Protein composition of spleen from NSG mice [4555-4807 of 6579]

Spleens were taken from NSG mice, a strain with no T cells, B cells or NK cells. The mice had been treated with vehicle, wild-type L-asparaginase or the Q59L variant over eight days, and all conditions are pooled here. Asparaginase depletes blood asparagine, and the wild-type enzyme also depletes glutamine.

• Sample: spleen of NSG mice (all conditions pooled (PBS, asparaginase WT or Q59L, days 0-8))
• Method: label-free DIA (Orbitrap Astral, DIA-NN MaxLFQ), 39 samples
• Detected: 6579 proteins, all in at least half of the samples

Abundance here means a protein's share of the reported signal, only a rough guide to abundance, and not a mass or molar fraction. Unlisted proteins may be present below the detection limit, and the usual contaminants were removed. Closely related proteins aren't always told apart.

| gene | protein | abundance (ppm) | seen in |
| --- | --- | --- | --- |
| Gbp6 | Guanylate-binding protein 6 | 23 | 35/39 |
| Rbbp6 | E3 ubiquitin-protein ligase RBBP6 | 23 | 39/39 |
| Tyw5 | tRNA wybutosine-synthesizing protein 5 | 23 | 36/39 |
| Exosc4 | Exosome complex component RRP41 | 23 | 38/39 |
| Slc25a35 | Solute carrier family 25 member 35 | 23 | 38/39 |
| Uqcc6 | Ubiquinol-cytochrome c reductase complex assembly factor 6 | 23 | 29/39 |
| Ciao3 | Cytosolic iron-sulfur assembly component 3 | 23 | 36/39 |
| Tnrc6b | Trinucleotide repeat-containing gene 6B protein | 23 | 39/39 |
| Cdc42ep2 | Cdc42 effector protein 2 | 23 | 32/39 |
| Slc15a2 | Solute carrier family 15 member 2 | 23 | 39/39 |
| Dynll2 | Dynein light chain 2, cytoplasmic | 23 | 38/39 |
| Mrpl40 | Large ribosomal subunit protein mL40 | 23 | 31/39 |
| Med23 | Mediator of RNA polymerase II transcription subunit 23 | 23 | 37/39 |
| Postn | Periostin | 23 | 37/39 |
| Nelfe | Negative elongation factor E | 23 | 39/39 |
| Yipf3 | Protein YIPF3 | 23 | 38/39 |
| Sepsecs | O-phosphoseryl-tRNA(Sec) selenium transferase | 23 | 38/39 |
| Cdan1 | Codanin-1 | 23 | 35/39 |
| Ttc9c | Tetratricopeptide repeat protein 9C | 23 | 35/39 |
| Agap3 | Arf-GAP with GTPase, ANK repeat and PH domain-containing protein 3 | 23 | 39/39 |
| Cyp51a1 | Lanosterol 14-alpha demethylase | 23 | 39/39 |
| Sgk3 | Serine/threonine-protein kinase Sgk3 | 23 | 36/39 |
| Eif4enif1 | Eukaryotic translation initiation factor 4E transporter | 23 | 35/39 |
| Impact | Protein IMPACT | 23 | 39/39 |
| Exoc6b | Exocyst complex component 6B | 23 | 38/39 |
| Brd8 | Bromodomain-containing protein 8 | 23 | 38/39 |
| Riok1 | Serine/threonine-protein kinase RIO1 | 23 | 32/39 |
| Dph5 | Diphthine methyl ester synthase | 23 | 39/39 |
| Spag7 | Sperm-associated antigen 7 | 23 | 38/39 |
| Adat3 | Probable inactive tRNA-specific adenosine deaminase-like protein 3 | 23 | 34/39 |
| Cd300ld3 | CMRF35-like molecule 3 | 23 | 32/39 |
| Zc3h14 | Zinc finger CCCH domain-containing protein 14 | 23 | 39/39 |
| Slc30a1 | Proton-coupled zinc antiporter SLC30A1 | 23 | 37/39 |
| Eed | Polycomb protein EED | 23 | 39/39 |
| Thoc7 | THO complex subunit 7 homolog | 23 | 38/39 |
| Taf9b | Transcription initiation factor TFIID subunit 9B | 23 | 38/39 |
| Slc27a3 | Long-chain fatty acid transport protein 3 | 23 | 30/39 |
| Rpl7l1 | Large ribosomal subunit protein uL30-like 1 | 23 | 36/39 |
| Abca1 | Phospholipid-transporting ATPase ABCA1 | 23 | 37/39 |
| Arel1 | Apoptosis-resistant E3 ubiquitin protein ligase 1 | 23 | 24/39 |
| Itprid2 | Protein ITPRID2 | 23 | 38/39 |
| Mpdz | Multiple PDZ domain protein | 23 | 36/39 |
| Ints4 | Integrator complex subunit 4 | 23 | 39/39 |
| Gins2 | DNA replication complex GINS protein PSF2 | 23 | 29/39 |
| Fbxl20 | F-box/LRR-repeat protein 20 | 23 | 34/39 |
| Hdac3 | Histone deacetylase 3 | 23 | 34/39 |
| Ap5b1 | AP-5 complex subunit beta-1 | 23 | 34/39 |
| P2ry13 | P2Y purinoceptor 13 | 23 | 38/39 |
| Fbxo30 | F-box only protein 30 | 23 | 37/39 |
| Xaf1 | XIAP-associated factor 1 | 23 | 33/39 |
| Nbn | Nibrin | 23 | 35/39 |
| Sos1 | Son of sevenless homolog 1 | 23 | 39/39 |
| Fbxw11 | F-box/WD repeat-containing protein 11 | 23 | 35/39 |
| Galnt7 | N-acetylgalactosaminyltransferase 7 | 23 | 34/39 |
| Acot1 | Acyl-coenzyme A thioesterase 1 | 23 | 30/39 |
| Sdf2 | Stromal cell-derived factor 2 | 23 | 34/39 |
| Chmp6 | Charged multivesicular body protein 6 | 23 | 37/39 |
| Decr2 | Peroxisomal 2,4-dienoyl-CoA reductase [(3E)-enoyl-CoA-producing] | 23 | 33/39 |
| Lyrm4 | LYR motif-containing protein 4 | 23 | 39/39 |
| Tubgcp4 | Gamma-tubulin complex component 4 | 23 | 36/39 |
| Wdr41 | WD repeat-containing protein 41 | 23 | 37/39 |
| Aftph | Aftiphilin | 23 | 37/39 |
| Ubp1 | Upstream-binding protein 1 | 23 | 36/39 |
| Pdia2 | Protein disulfide-isomerase A2 | 23 | 36/39 |
| Acot8 | Acyl-coenzyme A thioesterase 8 | 23 | 38/39 |
| Ablim1 | Actin-binding LIM protein 1 | 23 | 37/39 |
| Atp7a | Copper-transporting ATPase 1 | 23 | 38/39 |
| Avl9 | Late secretory pathway protein AVL9 homolog | 23 | 39/39 |
| Vwa5b2 | von Willebrand factor A domain-containing protein 5B2 | 23 | 24/39 |
| Irak3 | Interleukin-1 receptor-associated kinase 3 | 23 | 33/39 |
| Dpysl5 | Dihydropyrimidinase-related protein 5 | 23 | 35/39 |
| Bicd1 | Protein bicaudal D homolog 1 | 23 | 34/39 |
| Ddx56 | Probable ATP-dependent RNA helicase DDX56 | 23 | 38/39 |
| Cd151 | CD151 antigen | 23 | 36/39 |
| Crot | Peroxisomal carnitine O-octanoyltransferase | 23 | 37/39 |
| Rnase4 | Ribonuclease 4 | 23 | 30/39 |
| Epn2 | Epsin-2 | 22 | 38/39 |
| Ltbp1 | Latent-transforming growth factor beta-binding protein 1 | 22 | 39/39 |
| Ralgapa1 | Ral GTPase-activating protein subunit alpha-1 | 22 | 39/39 |
| Pikfyve | 1-phosphatidylinositol 3-phosphate 5-kinase | 22 | 38/39 |
| Acot11 | Acyl-coenzyme A thioesterase 11 | 22 | 38/39 |
| Pex14 | Peroxisomal membrane protein PEX14 | 22 | 39/39 |
| IntS13 | Integrator complex subunit 13 | 22 | 38/39 |
| Fcho1 | F-BAR domain only protein 1 | 22 | 32/39 |
| Pank2 | Pantothenate kinase 2, mitochondrial | 22 | 35/39 |
| Dimt1 | Dimethyladenosine transferase | 22 | 37/39 |
| Mboat2 | Membrane-bound glycerophospholipid O-acyltransferase 2 | 22 | 33/39 |
| Mrpl16 | Large ribosomal subunit protein uL16m | 22 | 34/39 |
| Adap1 | ArfGAP with dual PH domains 1 | 22 | 36/39 |
| Plxnd1 | Plexin-D1 | 22 | 39/39 |
| Man1b1 | Endoplasmic reticulum mannosyl-oligosaccharide 1,2-alpha-mannosidase | 22 | 39/39 |
| Mmrn2 | Multimerin-2 | 22 | 30/39 |
| Arhgap32 | Rho GTPase-activating protein 32 | 22 | 28/39 |
| Fam136a | Protein FAM136A | 22 | 25/39 |
| Mrps26 | Small ribosomal subunit protein mS26 | 22 | 36/39 |
| Slc30a5 | Proton-coupled zinc antiporter SLC30A5 | 22 | 36/39 |
| Epx | Eosinophil peroxidase | 22 | 38/39 |
| Masp1 | Mannan-binding lectin serine protease 1 | 22 | 26/39 |
| Capn7 | Calpain-7 | 22 | 38/39 |
| Arhgap26 | Rho GTPase-activating protein 26 | 22 | 37/39 |
| Sting1 | Stimulator of interferon genes protein | 22 | 37/39 |
| Fam91a1 | Protein FAM91A1 | 22 | 34/39 |
| Rabgap1l | Rab GTPase-activating protein 1-like | 22 | 39/39 |
| Cnpy4 | Protein canopy homolog 4 | 22 | 35/39 |
| Braf | Serine/threonine-protein kinase B-raf | 22 | 30/39 |
| Mtmr14 | Phosphatidylinositol-3,5-bisphosphate 3-phosphatase MTMR14 | 22 | 36/39 |
| Ptprg | Receptor-type tyrosine-protein phosphatase gamma | 22 | 32/39 |
| Baz1a | Bromodomain adjacent to zinc finger domain protein 1A | 22 | 39/39 |
| Scrn2 | Secernin-2 | 22 | 39/39 |
| App | Amyloid-beta precursor protein | 22 | 35/39 |
| C1qtnf5 | Complement C1q tumor necrosis factor-related protein 5 | 22 | 37/39 |
| Atp13a2 | Polyamine-transporting ATPase 13A2 | 22 | 37/39 |
| Banp | Protein BANP | 22 | 23/39 |
| Itpkb | Kinase | 22 | 39/39 |
| Gga3 | ADP-ribosylation factor-binding protein GGA3 | 22 | 38/39 |
| Arhgef40 | Rho guanine nucleotide exchange factor 40 | 22 | 39/39 |
| Adipoq | Adiponectin | 22 | 33/39 |
| Lama2 | Laminin subunit alpha-2 | 22 | 30/39 |
| Ccdc134 | Coiled-coil domain-containing protein 134 | 22 | 29/39 |
| Inpp4b | Type II inositol 3,4-bisphosphate 4-phosphatase | 22 | 35/39 |
| Tle4 | Transducin-like enhancer protein 4 | 22 | 36/39 |
| Sdsl | Serine dehydratase-like | 22 | 37/39 |
| Phactr4 | Phosphatase and actin regulator 4 | 22 | 39/39 |
| C5ar1 | C5a anaphylatoxin chemotactic receptor 1 | 22 | 36/39 |
| Rftn1 | Raftlin | 22 | 38/39 |
| Rps6ka5 | Ribosomal protein S6 kinase alpha-5 | 22 | 38/39 |
| Cxxc1 | CXXC-type zinc finger protein 1 | 22 | 37/39 |
| Mgam | Sucrase-isomaltase, intestinal | 22 | 32/39 |
| Knstrn | Small kinetochore-associated protein | 22 | 30/39 |
| Crabp1 | Cellular retinoic acid-binding protein 1 | 22 | 33/39 |
| Slc6a2 | Sodium-dependent noradrenaline transporter | 22 | 33/39 |
| Shoc2 | Leucine-rich repeat protein SHOC-2 | 22 | 39/39 |
| Rad18 | E3 ubiquitin-protein ligase RAD18 | 22 | 23/39 |
| Necap1 | Adaptin ear-binding coat-associated protein 1 | 22 | 23/39 |
| Lyve1 | Lymphatic vessel endothelial hyaluronic acid receptor 1 | 22 | 22/39 |
| Slc30a6 | Zinc transporter 6 | 22 | 34/39 |
| Nccrp1 | F-box only protein 50 | 22 | 38/39 |
| Sdf4 | 45 kDa calcium-binding protein | 22 | 38/39 |
| Foxk1 | Forkhead box protein K1 | 22 | 34/39 |
| Cops7b | COP9 signalosome complex subunit 7b | 22 | 39/39 |
| Myo9a | Unconventional myosin-IXa | 22 | 38/39 |
| Ociad1 | OCIA domain-containing protein 1 | 22 | 37/39 |
| Slc7a1 | High affinity cationic amino acid transporter 1 | 22 | 27/39 |
| Q8WUR0 | Protein C19orf12 homolog | 22 | 31/39 |
| Gga2 | ADP-ribosylation factor-binding protein GGA2 | 22 | 31/39 |
| Dock6 | Dedicator of cytokinesis protein 6 | 22 | 39/39 |
| Adam17 | Disintegrin and metalloproteinase domain-containing protein 17 | 22 | 37/39 |
| Mrpl3 | Large ribosomal subunit protein uL3m | 22 | 35/39 |
| Mthfsl | 5-formyltetrahydrofolate cyclo-ligase | 22 | 39/39 |
| Usp32 | Ubiquitin carboxyl-terminal hydrolase 32 | 22 | 38/39 |
| Kif1a | Kinesin-like protein KIF1A | 22 | 38/39 |
| Armcx3 | Armadillo repeat-containing X-linked protein 3 | 22 | 36/39 |
| Atg2b | Autophagy-related protein 2 homolog B | 22 | 39/39 |
| Bnip2 | BCL2/adenovirus E1B 19 kDa protein-interacting protein 2 | 22 | 36/39 |
| Madd | MAP kinase-activating death domain protein | 22 | 37/39 |
| Crybb3 | Beta-crystallin B3 | 22 | 30/39 |
| Chp1 | Calcineurin B homologous protein 1 | 22 | 35/39 |
| Taok1 | Serine/threonine-protein kinase TAO1 | 22 | 39/39 |
| Mpp7 | MAGUK p55 subfamily member 7 | 22 | 35/39 |
| Fut8 | Alpha-(1,6)-fucosyltransferase | 22 | 39/39 |
| Chmp7 | Charged multivesicular body protein 7 | 22 | 37/39 |
| Glmn | Glomulin | 22 | 36/39 |
| Sephs2 | Selenide, water dikinase 2 | 22 | 38/39 |
| Nsmaf | Protein FAN | 22 | 36/39 |
| C8a | Complement component C8 alpha chain | 22 | 35/39 |
| Dmap1 | DNA methyltransferase 1-associated protein 1 | 22 | 34/39 |
| Rpap1 | RNA polymerase II-associated protein 1 | 22 | 39/39 |
| Zswim8 | Zinc finger SWIM domain-containing protein 8 | 22 | 36/39 |
| Ncoa7 | Nuclear receptor coactivator 7 | 22 | 37/39 |
| Fut11 | GDP-fucose protein O-fucosyltransferase 4 | 22 | 38/39 |
| Hycc2 | Hyccin 2 | 22 | 28/39 |
| Map4k5 | Mitogen-activated protein kinase kinase kinase kinase 5 | 22 | 37/39 |
| Snx29 | Sorting nexin-29 | 22 | 35/39 |
| Rab44 | Ras-related protein Rab-44 | 22 | 37/39 |
| Fam98a | Protein FAM98A | 22 | 34/39 |
| Brd3 | Bromodomain-containing protein 3 | 22 | 36/39 |
| Polr2g | DNA-directed RNA polymerase II subunit RPB7 | 22 | 37/39 |
| Lsm14a | Protein LSM14 homolog A | 22 | 34/39 |
| Sdad1 | Protein SDA1 homolog | 21 | 38/39 |
| Pctp | Phosphatidylcholine transfer protein | 21 | 33/39 |
| Mipep | Mitochondrial intermediate peptidase | 21 | 35/39 |
| Rab3d | Ras-related protein Rab-3D | 21 | 23/39 |
| Mlst8 | Target of rapamycin complex subunit LST8 | 21 | 38/39 |
| Nipsnap1 | Protein NipSnap homolog 1 | 21 | 29/39 |
| Mon1a | Vacuolar fusion protein MON1 homolog A | 21 | 34/39 |
| Septin5 | Septin-5 | 21 | 34/39 |
| Med27 | Mediator of RNA polymerase II transcription subunit 27 | 21 | 34/39 |
| Slirp | SRA stem-loop-interacting RNA-binding protein, mitochondrial | 21 | 22/39 |
| Ahctf1 | Protein ELYS | 21 | 39/39 |
| Med14 | Mediator of RNA polymerase II transcription subunit 14 | 21 | 38/39 |
| Sipa1l1 | Signal-induced proliferation-associated 1-like protein 1 | 21 | 38/39 |
| Rabggtb | Geranylgeranyl transferase type-2 subunit beta | 21 | 38/39 |
| Ptar1 | Protein prenyltransferase alpha subunit repeat containing 1 | 21 | 31/39 |
| Thg1l | Probable tRNA(His) guanylyltransferase | 21 | 38/39 |
| Dab2ip | Disabled homolog 2-interacting protein | 21 | 39/39 |
| Sec16b | Protein transport protein Sec16B | 21 | 21/39 |
| Odad2 | Outer dynein arm-docking complex subunit 2 | 21 | 37/39 |
| Tut1 | Speckle targeted PIP5K1A-regulated poly(A) polymerase | 21 | 37/39 |
| Hvcn1 | Voltage-gated hydrogen channel 1 | 21 | 33/39 |
| Vwa1 | von Willebrand factor A domain-containing protein 1 | 21 | 30/39 |
| Dip2a | Disco-interacting protein 2 homolog A | 21 | 30/39 |
| Sox6 | Transcription factor SOX-6 | 21 | 38/39 |
| Nsun6 | tRNA (cytosine(72)-C(5))-methyltransferase NSUN6 | 21 | 39/39 |
| Rapgef1 | CRK SH3-binding GNRP | 21 | 38/39 |
| Fhl3 | Four and a half LIM domains protein 3 | 21 | 39/39 |
| Kif20b | Kinesin-like protein KIF20B | 21 | 32/39 |
| Rit1 | GTP-binding protein Rit1 | 21 | 37/39 |
| Tmem30a | Cell cycle control protein 50A | 21 | 39/39 |
| Med15 | Mediator of RNA polymerase II transcription subunit 15 | 21 | 30/39 |
| Hccs | Holocytochrome c-type synthase | 21 | 37/39 |
| Kbtbd11 | Kelch repeat and BTB domain-containing protein 11 | 21 | 37/39 |
| Arb2a | Cotranscriptional regulator ARB2A | 21 | 36/39 |
| Acot4 | Peroxisomal succinyl-coenzyme A thioesterase | 21 | 26/39 |
| Abhd1 | Protein ABHD1 | 21 | 35/39 |
| Mtif2 | Translation initiation factor IF-2, mitochondrial | 21 | 36/39 |
| B3glct | Beta-1,3-glucosyltransferase | 21 | 37/39 |
| Cln8 | Protein CLN8 | 21 | 33/39 |
| Vma22 | Vacuolar ATPase assembly protein VMA22 | 21 | 34/39 |
| Immp2l | Mitochondrial inner membrane protease subunit 2 | 21 | 23/39 |
| Hps6 | BLOC-2 complex member HPS6 | 21 | 37/39 |
| Abi2 | Abl interactor 2 | 21 | 32/39 |
| Synm | Synemin | 21 | 38/39 |
| Mmp14 | Matrix metalloproteinase-14 | 21 | 29/39 |
| Npnt | Nephronectin | 21 | 30/39 |
| Wrnip1 | ATPase WRNIP1 | 21 | 38/39 |
| Rps6ka4 | Ribosomal protein S6 kinase alpha-4 | 21 | 39/39 |
| Smc5 | Structural maintenance of chromosomes protein 5 | 21 | 37/39 |
| Fes | Tyrosine-protein kinase Fes/Fps | 21 | 35/39 |
| Phc2 | Polyhomeotic-like protein 2 | 21 | 31/39 |
| Cnot7 | CCR4-NOT transcription complex subunit 7 | 21 | 36/39 |
| Itih5 | Inter-alpha-trypsin inhibitor heavy chain H5 | 21 | 31/39 |
| Cln3 | Battenin | 21 | 37/39 |
| Nosip | Nitric oxide synthase-interacting protein | 21 | 38/39 |
| Timmdc1 | Complex I assembly factor TIMMDC1, mitochondrial | 21 | 33/39 |
| Rdh10 | Retinol dehydrogenase 10 | 21 | 27/39 |
| Scaf8 | SR-related and CTD-associated factor 8 | 21 | 36/39 |
| Tep1 | Telomerase protein component 1 | 21 | 38/39 |
| Actr1b | Beta-centractin | 21 | 37/39 |
| Sigmar1 | Sigma non-opioid intracellular receptor 1 | 21 | 35/39 |
| Ttc28 | Tetratricopeptide repeat protein 28 | 21 | 36/39 |
| Atp1a3 | Sodium/potassium-transporting ATPase subunit alpha-3 | 21 | 27/39 |
| Helz2 | 3'-5' exoribonuclease HELZ2 | 21 | 38/39 |
| Ubl4a | Ubiquitin-like protein 4A | 21 | 38/39 |
| Pik3c2a | Phosphatidylinositol 4-phosphate 3-kinase C2 domain-containing subunit alpha | 21 | 37/39 |
| Afmid | Kynurenine formamidase | 21 | 39/39 |
| Praf2 | PRA1 family protein 2 | 21 | 33/39 |
| Qrich1 | Transcriptional regulator QRICH1 | 21 | 38/39 |
| Grb10 | Growth factor receptor-bound protein 10 | 21 | 34/39 |
| Sult1a1 | Sulfotransferase 1A1 | 21 | 37/39 |
| Ehhadh | Peroxisomal bifunctional enzyme | 21 | 34/39 |
| Dapk1 | Death-associated protein kinase 1 | 21 | 38/39 |
| Pstpip2 | Proline-serine-threonine phosphatase-interacting protein 2 | 21 | 25/39 |
| Mast4 | Microtubule-associated serine/threonine-protein kinase 4 | 21 | 39/39 |